## RuvB-like helicase 2 (rept), Drosophila melanogaster [Q9V3K3]

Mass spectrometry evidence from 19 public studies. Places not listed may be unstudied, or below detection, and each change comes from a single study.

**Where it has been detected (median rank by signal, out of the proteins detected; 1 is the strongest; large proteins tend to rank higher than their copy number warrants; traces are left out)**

• testis — no. 230 of 5700 (1 study)
• preblastoderm embryo extract — no. 240 of 2500 (1 study)
• S2 cells — no. 310 of 1400 (1 study)
• S2R+ cells — no. 550 of 4200 (1 study)
• S2 cells (Drosophila melanogaster with Cricket paralysis virus) — no. 350 of 1400 (1 study)
• embryo — no. 490 of 1600 (1 study)
• prepupa — no. 1300 of 6900 (1 study)
• larva — no. 1500 of 5100 (2 studies, 1400 to 1500)
• whole body — no. 1500 of 4900 (2 studies, 860 to 2200)
• head — no. 1500 of 4600 (4 studies, 430 to 2200)

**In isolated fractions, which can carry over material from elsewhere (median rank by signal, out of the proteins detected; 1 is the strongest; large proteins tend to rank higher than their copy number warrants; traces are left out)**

• ovarian somatic cells, chromatin — no. 32 of 690 (1 study)
• embryo, nuclear matrix — no. 96 of 1300 (1 study)
• embryo, nucleus — no. 200 of 3600 (1 study)
• Kc167 cells, nucleus — no. 300 of 3600 (1 study)
• S2 cells, lipid droplets — no. 580 of 4100 (1 study)
• L2-4 cells, chromatin — no. 540 of 3400 (1 study)
• L2-4 cells, cytoplasm — no. 530 of 3300 (1 study)
• L2-4 cells, soluble nuclear extract — no. 660 of 3800 (1 study)
• L2-4 cells, final pellet — no. 740 of 3300 (1 study)
• L2-4 cells, membranes — no. 970 of 3900 (1 study)

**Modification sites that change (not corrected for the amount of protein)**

• K6 SUMOylation (diGly remnant on lysine) (Q9V3K3): 6xHis-SUMO-TR pull-down vs wild-type control pull-down — ovaries of adult Drosophila melanogaster, Ni-affinity purified and K-GG enriched — quantified only in His-SUMO (n=3)